SLIRP – SRA stem-loop interacting RNA binding protein in Sus scrofa

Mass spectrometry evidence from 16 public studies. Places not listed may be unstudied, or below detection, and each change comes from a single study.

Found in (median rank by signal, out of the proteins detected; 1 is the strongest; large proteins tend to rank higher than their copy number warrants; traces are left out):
  left ventricle; #690 of 5000 (1 study)
  right ventricle; #740 of 5000 (1 study)
  pancreatic ductal organoids; #1300 of 8300 (1 study)
  left atrium; #1100 of 5200 (1 study)
  right atrium; #1100 of 5200 (1 study)
  anterior pituitary cells; #1400 of 6400 (1 study)
  liver; #1600 of 5600 (1 study)
  skeletal muscle; #1200 of 3000 (1 study)
  granulosa cells; #1400 of 3700 (2 studies, 1100 to 1600)
  heart; #1200 of 2400 (1 study)
  oocytes; #1000 of 1700 (1 study)
  distal colon; #1400 of 3200 (1 study)
  cecum; #2000 of 3500 (1 study)
  heart left ventricle; #2100 of 3500 (1 study)
  caudate nucleus; #2700 of 5100 (1 study)
  pancreas; #3200 of 6500 (2 studies, 2100 to 4200)
  endometrium; #2900 of 5100 (1 study)
  lung; #3100 of 4600 (1 study)